## Homo sapiens Serine/threonine-protein phosphatase 2A 56 kDa regulatory subunit beta isoform (PPP2R5B)

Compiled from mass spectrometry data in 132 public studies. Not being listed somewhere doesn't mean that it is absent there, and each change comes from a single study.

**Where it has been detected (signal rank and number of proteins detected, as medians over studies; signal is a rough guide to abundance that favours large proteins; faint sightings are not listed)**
skeletal muscle fibers [#1000 of 3200 (1 study)]
blood [#1100 of 3400 (1 study)]
iPSC-derived neurons [#1700 of 6900 (5 studies, 1000 to 3100)]
substantia nigra [#1600 of 5000 (2 studies, 1500 to 1700)]
temporal lobe [#1400 of 3800 (1 study)]
iPSC-derived dopaminergic neurons [#2200 of 8800 (1 study)]
induced neurons [#1900 of 5900 (5 studies, 1600 to 3800)]
parietal cortex [#1600 of 3700 (1 study)]
dentate gyrus [#1900 of 4900 (1 study)]
prefrontal cortex [#2600 of 8500 (1 study)]
cerebral cortex [#2100 of 5600 (3 studies, 1600 to 3500)]
temporal cortex [#2000 of 4800 (2 studies, 1800 to 2100)]
frontal cortex [#1900 of 4100 (3 studies, 1700 to 2200)]
entorhinal cortex [#2000 of 4800 (1 study)]
kidney [#2400 of 6400 (1 study)]
white matter [#2200 of 5200 (2 studies, 2100 to 2300)]
occipital cortex [#1900 of 3800 (1 study)]
cerebellum [#1900 of 3700 (5 studies, 1200 to 2600)]
iPSC-derived endothelial cells [#2700 of 6700 (1 study)]
brain [#2500 of 5500 (2 studies, 2000 to 3000)]
medulloblastoma tumor [#3100 of 8300 (1 study)]
premotor cortex [#2100 of 3700 (1 study)]
MRC-5 cells [#2700 of 5900 (1 study)]
hippocampal graft (Homo sapiens with Mus musculus) [#3100 of 7600 (1 study)]
MAST109 cells [#3300 of 8700 (1 study)]
iPSC-derived neuronal cells [#3100 of 7600 (1 study)]
MRC-5 cells (Homo sapiens with Simian adenovirus Y25 with Severe acute respiratory syndrome coronavirus 2) [#2700 of 5900 (1 study)]
hippocampus [#2600 of 5300 (1 study)]
mesangial cells [#3000 of 6800 (1 study)]
PANC-1 cells [#3400 of 8400 (1 study)]
CA1 region of hippocampus [#2700 of 5300 (1 study)]
medulla oblongata [#2000 of 2900 (1 study)]
perirhinal cortex [#2600 of 4900 (1 study)]
neurons [#2900 of 5800 (1 study)]
glioblastoma [#3500 of 8300 (2 studies, 3000 to 4000)]
brainstem [#2500 of 4000 (1 study)]
cortical organoids [#3000 of 5500 (2 studies, 2800 to 3100)]
iPSC-derived midbrain dopaminergic neurons [#3300 of 6800 (2 studies, 2400 to 4200)]
iPSC-derived neural cells [#3700 of 8300 (1 study)]
cardiac organoids [#3300 of 6600 (1 study)]
Purkinje cells [#2400 of 3400 (1 study)]
medulloblastoma [#3600 of 7700 (2 studies, 3000 to 4200)]
adrenal gland [#3100 of 5600 (2 studies, 2200 to 4000)]
iPSC-derived cortical neurons [#3100 of 5500 (2 studies, 2400 to 3800)]
double-positive cells [#3200 of 5800 (1 study)]
MDA-MB-231 cells [#4100 of 9300 (3 studies, 3900 to 6400)]
MCF7 cells [#4000 of 8900 (1 study)]
cerebral organoids [#3700 of 7500 (3 studies, 3300 to 4600)]
Mast97 cells [#4000 of 8700 (1 study)]
COR-L24 cells [#4000 of 8500 (1 study)]
KCNR cells [#4100 of 8700 (1 study)]
HFFF2 cells [#3700 of 6700 (1 study)]
heart left ventricle [#3400 of 5500 (1 study)]
SH-SY5Y cells [#4500 of 9000 (6 studies, 3800 to 6300)]
HCT116 cells [#4500 of 9100 (2 studies, 1800 to 7300)]
A549 cells [#4500 of 8700 (2 studies, 3800 to 5200)]
granulosa cells [#3700 of 5700 (1 study)]
blood neutrophils [#3500 of 5000 (1 study)]
iPSC-derived astrocytes [#4100 of 6900 (2 studies, 3500 to 4800)]
patient-derived tumoroids [#4100 of 6600 (1 study)]
kidney tubular epithelial cells [#4800 of 9200 (1 study)]
synovial membrane [#4200 of 7000 (1 study)]
NCI-H660 cells [#4900 of 9500 (1 study)]
HFFF2 cells (Homo sapiens with Human betaherpesvirus 5) [#4200 of 6800 (1 study)]
dermal fibroblasts [#3900 of 5800 (3 studies, 3600 to 4600)]
pancreatic islets [#4300 of 6900 (1 study)]
SaOS-2 cells [#4300 of 7000 (1 study)]
blood outgrowth endothelial cells [#4800 of 8300 (1 study)]
RKO cells [#4500 of 7300 (1 study)]
telencephalic organoids [#4100 of 5900 (1 study)]
PC-3 cells [#5100 of 9000 (1 study)]
intestinal organoid monolayers (Homo sapiens with microbial community) [#4400 of 6300 (1 study)]
LM2 cells [#4600 of 7100 (1 study)]
Huh7 cells [#5600 of 10000 (2 studies, 4400 to 6800)]
intestinal organoid monolayers [#4400 of 6300 (1 study)]
articular chondrocytes [#4700 of 7200 (1 study)]
cholangiocytes [#4900 of 7500 (1 study)]
cardiac endothelial cells [#5200 of 8400 (1 study)]
endothelial colony forming cells [#5200 of 8300 (1 study)]
IMR-90 cells [#5000 of 7500 (1 study)]
skin organoid epidermis [#4900 of 7100 (1 study)]
osteoblasts [#4900 of 7100 (1 study)]
HMC3 cells [#5400 of 8200 (1 study)]
liver endothelial cells [#5500 of 8400 (1 study)]
1321N1 cells [#6200 of 11000 (1 study)]
kidney endothelial cells [#5600 of 8500 (1 study)]
lung endothelial cells [#5700 of 8500 (1 study)]
LNCaP cells [#6000 of 8800 (1 study)]
lentoid bodies [#6100 of 8700 (1 study)]
MDA-MB-468 cells [#7300 of 11000 (1 study)]

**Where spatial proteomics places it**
cytosol [NCI-H727 cells]

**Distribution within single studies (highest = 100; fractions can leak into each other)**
MDA-MB-157 cells 100, HCC1419 cells 95, HCC1143 cells 64, T47D cells 64, down to CAL-51 cells 36
TALL-104 cells 100, COG-LL-332h cells 60, CCRF-HSB-2 cells 56, PEER cells 54, down to 380 cells 14
COR-L24 cells 100, TT cells 19, SU.86.86 cells 1
HUVEC 100, iPSC-derived endothelial cells 78, induced pluripotent stem cells 28

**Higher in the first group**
migrasomes purified from human 786-O renal carcinoma cells; ITM2B knockdown vs control: 1.9× (n=3)
10-week cortical organoids differentiated from human induced pluripotent stem cells vs human induced pluripotent stem cells (UCLiOO017-A-1 line); cortical organoids (IDMA medium) vs undifferentiated iPSCs: quantified only in IDMA organoid (n=3)
10-week cortical organoids differentiated from human induced pluripotent stem cells vs human induced pluripotent stem cells (UCLiOO017-A-1 line); cortical organoids (BrainPhys medium) vs undifferentiated iPSCs: quantified only in BrainPhys organoid (n=3)
human neural stem cells differentiated in culture for 14 days vs human neural stem cells in culture; 14 days of differentiation (PBS) vs undifferentiated: 2.7× (n=3)
human gingival fibroblasts cultured in vitro; HSV-1 infection 72 h vs 0 h: 1.6× (n=3)
patient-derived GNS166 glioma stem cells cultured as adherent neural stem cell cultures; 5 µM FRB56 vs untreated: 1.6× (n=4)
human H460 lung cancer cells; TM9SF2 knockdown vs non-targeting shRNA control: 1.7× (n=3)
human HCCLM3 hepatocellular carcinoma cells; TGFB1 (10 ng/mL, 48 h) vs untreated: 2.2× (n=3)
human HEK cells with inducible His-tagged SPG7; doxycycline-induced SPG7 E409Q vs uninduced (DMSO): 1.9× (n=5)
NP-40-soluble fraction of human IMR90 lung fibroblasts; replicative senescent vs proliferative, both ATP-supplemented: 1.9× (n=4)
proliferative early-passage human IMR90 lung fibroblasts; Inflachromene (5 days) vs untreated: 2.4× (n=3)
H9 human embryonic stem cells differentiating into induced neurons by NGN2 induction; day 1 vs day 0 of neuronal differentiation: 2.4× (n=2)
H9 human embryonic stem cells differentiating into induced neurons by NGN2 induction; day 2 vs day 0 of neuronal differentiation: 4.9× (n=2)
H9 human embryonic stem cells differentiating into induced neurons by NGN2 induction; day 4 vs day 0 of neuronal differentiation: 4.5× (n=2)
H9 human embryonic stem cells differentiating into induced neurons by NGN2 induction; day 6 vs day 0 of neuronal differentiation: 4.7× (n=2); this study has 3 more such comparisons
human iPSC-derived cells carrying doxycycline-inducible NGN2, cultured feeder-free; day 14 of neuronal induction vs undifferentiated iPSCs: quantified only in Day 14 neurons (n=3)
human iPSC-derived endothelial cells vs human induced pluripotent stem cells; iPSC-derived endothelial cells (day 21) vs undifferentiated iPSCs: 2.9× (n=3)
human induced pluripotent stem cells differentiated into keratinocytes in culture; day 17 of differentiation vs day 0: 3.1× (n=5)
human iPSC-derived macrophages (KOLF2 line) differentiated in culture; LPS (24 h) vs unstimulated: 1.7× (n=3)
human KOLF2.1J iPSCs differentiated into neurons in culture; day 3 of neuronal differentiation vs undifferentiated iPSCs: 6.1× (n=5)
human KOLF2.1J iPSCs differentiated into neurons in culture; day 7 of neuronal differentiation vs undifferentiated iPSCs: 20× (n=5)
human KOLF2.1J iPSCs differentiated into neurons in culture; day 10 of neuronal differentiation vs undifferentiated iPSCs: 26× (n=5)
human KOLF2.1J iPSCs differentiated into neurons in culture; day 14 of neuronal differentiation vs undifferentiated iPSCs: 32× (n=5); this study has 2 more such comparisons
human jejunal enteroids derived from adult stem cells; apical-out suspension culture vs Matrigel culture, both in differentiation medium for 6 days: 1.9× (n=4)
human JeKo-1 mantle cell lymphoma cells with CRISPR activation; CTL019 CAR-T cells (3 days) vs no CAR-T cells, non-targeting control: 1.9× (n=3)
human JMSU1 bladder cancer cells; erdafitinib-resistant vs parental: 2.1× (n=3)
immortalized human KM155C25 skeletal muscle satellite cells; differentiation day 4 (96 h) vs proliferating myoblasts (day -1): 1.4× (n=3)
human LNCaP cells grown in charcoal-stripped serum medium; 10 nM R1881 vs ethanol vehicle: 2.3× (n=3)
human LUHMES cells differentiated towards neurons in culture; day 15 of differentiation vs day 0, wild type: quantified only in WT day 15 (n=3)
human MDA-MB-231 breast cancer cells; palbociclib (7 days) vs DMSO, in serum-containing medium: 1.9× (n=2)
human MDA-MB-231 breast cancer cells; palbociclib (7 days) vs DMSO, serum-free medium for the last 24 h: 1.8× (n=3)
human PC3 prostate cancer cells vs human RWPE-1 benign prostate epithelial cells; PC3 prostate cancer cells vs benign RWPE-1 cells, both in MEM: 3.8× (n=3)
human ReNcell neural stem cells differentiated into neurons; day 3 vs day 0 of neuronal induction, 2D culture: 2.2× (n=2)
human ReNcell neural stem cells differentiated into neurons; day 8 vs day 0 of neuronal induction, 2D culture: 3× (n=2)
human ReNcell neural stem cells differentiated into neurons; day 18 vs day 0 of neuronal induction, 2D culture: 2.9× (n=2)
human ReNcell neural stem cells differentiated into neurons; day 8 vs day 0 of neuronal induction, 3D culture: 1.9× (n=2)
human ReNcell neural stem cells differentiated into neurons; day 18 vs day 0 of neuronal induction, 3D culture: 2× (n=2)
human SH-SY5Y neuroblastoma cells; differentiated vs undifferentiated, wild type: 2× (n=3)
human SH-SY5Y neuroblastoma cells; FT671 vs DMSO, undifferentiated: quantified only in Undiff FT671 (n=3)
human SH-SY5Y neuroblastoma cells; retinoic acid in 10% FBS for 6 days vs undifferentiated: 1.8× (n=3)
human SH-SY5Y neuroblastoma cells; retinoic acid then retinoic acid plus TPA in 10% FBS for 6 days vs undifferentiated: 2× (n=3)
human SH-SY5Y neuroblastoma cells; retinoic acid then retinoic acid plus TPA in 3% FBS for 6 days vs undifferentiated: 2.2× (n=3)
human SH-SY5Y neuroblastoma cells; differentiation for 10 days vs undifferentiated, wild type: 1.6× (n=3)
intact dorsal forebrain-enriched telencephalic organoids grown from human H9 embryonic stem cells; day 60 vs day 40: 1.4× (n=3)
human VCaP prostate cancer cells after 2 days in hormone-deprived medium; 1 nM R1881 for 28 h vs DMSO: 1.9× (n=3)
tissue-engineered human veins; reconditioning with whole blood vs decellularized: 1.5× (n=15)

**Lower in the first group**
brain tissue from human donors; c9+FTLD-TDP vs healthy control: 3.4× (n=10)
frontal cortex tissue homogenates from human donors; Alzheimer's disease (Braak 4-6) vs non-demented controls (Braak 0-3): 1.9× (n=30)
frontal cortex tissue homogenates from human donors; cerebral amyloid angiopathy vs non-demented controls (Braak 0-3): 2.4× (n=5)
human HFF-1 foreskin fibroblasts; HCMV infection (48 h) vs mock, in ZAP knockout cells: 1.6× (n=4)
human HMC3 microglial cells; narciclasine (24 h) vs DMSO: 2× (n=3)
human HMC3 microglial cells; Torin2 (24 h) vs DMSO: 1.8× (n=3)
human induced pluripotent stem cells 201B7 vs human dermal fibroblasts HDF1388 in culture; iPSC 201B7 vs parental dermal fibroblasts: quantified only in Fibroblasts (n=3)
patient-derived organoids from metastatic prostate cancer (line B110L); olaparib plus abiraterone (24 h) vs untreated: 1.7× (n=2)

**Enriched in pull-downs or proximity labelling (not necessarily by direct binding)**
FLAG-GFP tandem affinity purifications from human MCF10A cells; FLAG-GFP PPP2R1A pull-down vs FLAG-GFP alone: quantified only in MCF10A PPP2R1A (n=3)
FLAG-GFP tandem affinity purifications from human MDA-MB-231 cells; FLAG-GFP PPP2R1A pull-down vs FLAG-GFP alone: quantified only in MDA PPP2R1A (n=3)

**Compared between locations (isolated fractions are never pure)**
Homo sapiens; blood outgrowth endothelial cells vs umbilical vein endothelial cells, both untreated: 2.5× higher (n=3)
Homo sapiens CD4+ T cells; nucleus vs cytosol, resting cells: 1.9× lower (n=3)
Homo sapiens CD4+ T cells; membrane/organelle fraction vs cytosol, resting cells: 2× lower (n=3)
cortical brain tissue of healthy adult humans; isolated cerebral vessels vs bulk cortical tissue: 2.5× lower (n=4)
Homo sapiens; HUVECs vs iPSCs: 3.3× higher (n=3)
Homo sapiens; hSYN1::dTomato+ neurons vs SOX2::EGFP+ progenitors at day 40: 2.1× higher (n=3)
Homo sapiens; hSYN1::dTomato+ neurons vs SOX2::EGFP+ progenitors at day 60: 2.2× higher (n=3)
Homo sapiens; hSYN1::dTomato+ neurons vs SOX2::EGFP+ progenitors at day 90: 1.6× higher (n=3)
Homo sapiens; hSYN1::dTomato+ neurons vs SOX2::EGFP+ progenitors at day 120: 1.7× higher (n=3)

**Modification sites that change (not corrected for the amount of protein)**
S16 phosphorylation (Q15173): human cardiac myocytes (HCM) in culture; 10% serum (10 min) vs untreated: 3.6× higher (n=4)
S16 phosphorylation (Q15173): human ML-1 cells; 10% serum (10 min) vs untreated: 1.9× higher (n=4)
S16 phosphorylation (Q15173): human OVCAR5 ovarian cancer cells; cisplatin for 24 h vs untreated, V5 control cells: 1.9× lower (n=4)
S16 phosphorylation (Q15173): human OVCAR5 ovarian cancer cells; cisplatin for 24 h vs untreated, V5-CT45 cells: 2.8× lower (n=4)
S20 phosphorylation (Q15173): human OVCAR5 ovarian cancer cells; cisplatin for 24 h vs untreated, V5-CT45 cells: 2.7× lower (n=4)
S47 phosphorylation (Q15173): human SW837 colorectal cancer cells; MRTX1257 (72 h) vs DMSO: 1.7× higher (n=4)